## EEF2 – Elongation factor 2 in Equus caballus

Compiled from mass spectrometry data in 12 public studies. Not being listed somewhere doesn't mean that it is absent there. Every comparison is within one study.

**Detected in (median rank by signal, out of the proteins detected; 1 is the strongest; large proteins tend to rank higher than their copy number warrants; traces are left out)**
- yolk sac fluid | rank 11 of 660 (1 study)
- myofibroblasts | rank 27 of 3200 (1 study)
- uterine fluid | rank 34 of 360 (1 study)
- right ventricle | rank 160 of 4600 (1 study)
- right atrium | rank 150 of 3900 (2 studies, 130 to 170)
- left ventricle | rank 180 of 3600 (2 studies, 170 to 180)
- left atrium | rank 170 of 3100 (3 studies, 150 to 190)
- endometrium | rank 150 of 2000 (1 study)
- dental pulp | rank 120 of 880 (1 study)
- synovial fluid | rank 110 of 670 (1 study)
- articular cartilage | rank 370 of 3000 (1 study)
- common digital extensor tendon | rank 640 of 3800 (1 study)
- deep digital flexor tendon | rank 730 of 3900 (1 study)
- superficial digital flexor tendon | rank 810 of 4600 (1 study)
- seminal plasma | rank 320 of 550 (1 study)

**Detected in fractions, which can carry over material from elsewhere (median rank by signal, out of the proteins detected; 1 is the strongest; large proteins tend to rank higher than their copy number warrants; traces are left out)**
- superficial digital flexor tendon, fascicles | rank 55 of 230 (1 study)
- myofibroblasts, culture medium | rank 94 of 610 (1 study)
- co-culture, culture medium | rank 100 of 600 (1 study)
- superficial digital flexor tendon, interfascicular matrix | rank 84 of 370 (1 study)